PDHA1, Pyruvate dehydrogenase E1 component subunit alpha, somatic form, mitochondrial in Sus scrofa

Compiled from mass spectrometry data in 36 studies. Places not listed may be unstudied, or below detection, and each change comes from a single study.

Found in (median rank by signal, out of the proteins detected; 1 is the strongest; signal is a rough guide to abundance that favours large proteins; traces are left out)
left atrium — rank 35 of 5200 (1 study)
right atrium — rank 42 of 5200 (1 study)
left ventricle — rank 48 of 5000 (1 study)
right ventricle — rank 51 of 5000 (1 study)
longissimus dorsi muscle — rank 150 of 5100 (1 study)
sperm — rank 91 of 1700 (1 study)
heart left ventricle — rank 110 of 2400 (2 studies, 97 to 130)
sperm — rank 120 of 1800 (1 study)
kidney — rank 190 of 3300 (1 study)
heart — rank 120 of 1400 (1 study)
skeletal muscle — rank 200 of 1900 (2 studies, 160 to 250)
anterior pituitary cells — rank 380 of 6400 (1 study)
pancreatic ductal organoids — rank 440 of 8300 (1 study)
ileum — rank 310 of 3300 (1 study)
duodenum — rank 440 of 3500 (1 study)
vocal fold — rank 300 of 1600 (1 study)
breast — rank 390 of 2200 (1 study)
pancreas — rank 680 of 6500 (2 studies, 600 to 760)
IPEC-J2 cells — rank 410 of 2000 (1 study)
stomach pylorus — rank 510 of 3000 (1 study)
cecum — rank 570 of 3500 (1 study)
granulosa cells — rank 600 of 3700 (2 studies, 290 to 900)
stomach fundus — rank 520 of 2400 (1 study)
jejunum — rank 630 of 3500 (1 study)
glomerulus — rank 400 of 1400 (1 study)
peripheral blood mononuclear cells — rank 600 of 2800 (1 study)
retina — rank 280 of 630 (2 studies, 160 to 400)
endometrium — rank 850 of 5100 (1 study)
lung — rank 790 of 4200 (2 studies, 610 to 980)
bladder urothelium — rank 270 of 490 (1 study)
liver — rank 790 of 3700 (2 studies, 540 to 1000)
IPEC-J2 cells (Sus scrofa with Salmonella enterica) — rank 590 of 2100 (1 study)
lung — rank 890 of 4600 (1 study)
proximal colon — rank 870 of 3500 (1 study)
lung lower lobe — rank 900 of 3200 (1 study)
skeletal muscle — rank 440 of 780 (1 study)
lung upper lobe — rank 900 of 2900 (1 study)
airway leukocytes — rank 870 of 2400 (1 study)
distal colon — rank 1000 of 3200 (1 study)
fermented sausage (Sus scrofa with Lactococcus lactis) — rank 840 of 1900 (1 study)
jejunum — rank 790 of 1300 (1 study)
jejunum (Sus scrofa domesticus with Porcine epidemic diarrhea virus) — rank 850 of 1300 (1 study)
artery — rank 1100 of 2100 (1 study)
small intestine submucosa — rank 920 of 1300 (1 study)
cerebral cortex — rank 2600 of 4600 (1 study)

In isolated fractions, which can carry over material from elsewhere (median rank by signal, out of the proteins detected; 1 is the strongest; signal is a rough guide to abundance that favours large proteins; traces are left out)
liver, microsomes — rank 210 of 1800 (1 study)
kidney, cytosol — rank 450 of 1600 (1 study)

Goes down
Duchenne muscular dystrophy model (DMD exon 52 deletion) vs wild type, in skeletal muscle (tibialis cranialis) of 3.5-month-old pigs: 2x (n=3)